== PITRM1 Pitrilysin metalloproteinase 1, Sus scrofa ==

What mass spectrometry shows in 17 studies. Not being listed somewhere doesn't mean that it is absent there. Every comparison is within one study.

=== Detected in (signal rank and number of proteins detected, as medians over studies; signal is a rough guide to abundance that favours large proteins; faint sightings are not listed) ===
* anterior pituitary cells [#350 of 6400 (1 study)]
* right ventricle [#880 of 5000 (1 study)]
* granulosa cells [#760 of 3700 (2 studies, 670 to 840)]
* left ventricle [#970 of 5000 (1 study)]
* left atrium [#1100 of 5200 (1 study)]
* right atrium [#1100 of 5200 (1 study)]
* IPEC-J2 cells (Sus scrofa with Salmonella enterica) [#810 of 2100 (1 study)]
* cerebral cortex [#1200 of 4600 (1 study)]
* IPEC-J2 cells [#870 of 2000 (1 study)]
* caudate nucleus [#1500 of 5100 (1 study)]
* pancreatic ductal organoids [#2000 of 8300 (1 study)]
* heart left ventricle [#1300 of 3500 (1 study)]
* liver [#1800 of 5600 (1 study)]
* kidney [#1400 of 3300 (1 study)]
* sperm [#1000 of 1700 (1 study)]
* ileum [#1700 of 3300 (1 study)]
* longissimus dorsi muscle [#2200 of 5100 (1 study)]
* cecum [#2000 of 3500 (1 study)]
* pancreas [#2700 of 6500 (2 studies, 2600 to 2900)]
* jejunum [#2100 of 3500 (1 study)]
* endometrium [#3000 of 5100 (1 study)]
* lung [#4200 of 6100 (1 study)]

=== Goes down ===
* 6 months vs 0 months old, small-body Lijiang pigs [longissimus dorsi muscle of small-body Lijiang pigs]: 1.6× (n=3)